## CHCHD10 S55L knock-in versus wild-type mouse heart metabolites at 75 days

Polar metabolites in whole hearts from 75-day-old heterozygous CHCHD10 S55L knock-in mice were compared with wild-type controls by HILIC LC-MS in positive mode. The mutation makes the mitochondrial protein CHCHD10 misfold. This activates the mitochondrial integrated stress response before the heart shows measurable defects in oxidative phosphorylation.

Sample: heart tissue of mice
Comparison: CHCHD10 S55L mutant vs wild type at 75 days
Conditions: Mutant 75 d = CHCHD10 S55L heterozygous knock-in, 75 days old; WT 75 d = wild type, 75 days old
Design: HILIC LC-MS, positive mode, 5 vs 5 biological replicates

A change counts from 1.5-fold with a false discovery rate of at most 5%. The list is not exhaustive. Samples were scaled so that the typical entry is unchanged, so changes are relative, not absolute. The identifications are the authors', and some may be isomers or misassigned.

Of 165 compounds tested, 1 was higher and none lower in “Mutant 75 d” than in “WT 75 d”.

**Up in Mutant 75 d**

| Metabolite | Fold | Consistent replicates |
| --- | --- | --- |
| Cystathionine | 5.5x | 5/5 |

Cystathionine is higher in mutant hearts, by about 5.5-fold, at this early age. It is an intermediate of the transsulfuration pathway that converts homocysteine to cysteine, a pathway that the integrated stress response is known to induce.